Gallus gallus Leucine rich repeat containing 15 (A0A1D5PME9)

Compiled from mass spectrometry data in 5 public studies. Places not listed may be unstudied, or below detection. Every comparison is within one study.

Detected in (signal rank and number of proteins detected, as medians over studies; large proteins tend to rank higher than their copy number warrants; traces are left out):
  skeletal muscle [no. 570 of 1000 (1 study)]
  bursa of Fabricius (Gallus gallus with Reticuloendotheliosis virus) [no. 3300 of 5600 (1 study)]

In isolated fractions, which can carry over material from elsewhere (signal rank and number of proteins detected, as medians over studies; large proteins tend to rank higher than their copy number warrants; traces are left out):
  pectoralis major muscle, sarcoplasmic reticulum [no. 330 of 1700 (1 study)]

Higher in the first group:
  chondrogenic micromass cultures from chicken embryonic limb bud chondroprogenitor cells; day 15 vs day 1 of chondrogenic culture: 7.6-fold (n=3)
  chondrogenic micromass cultures from chicken embryonic limb bud chondroprogenitor cells; day 6 vs day 1 of chondrogenic culture: 9.4-fold (n=3)

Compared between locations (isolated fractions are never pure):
  Gallus gallus embryo cells; migrasomes (collagen) vs cell body: 2-fold higher (n=3)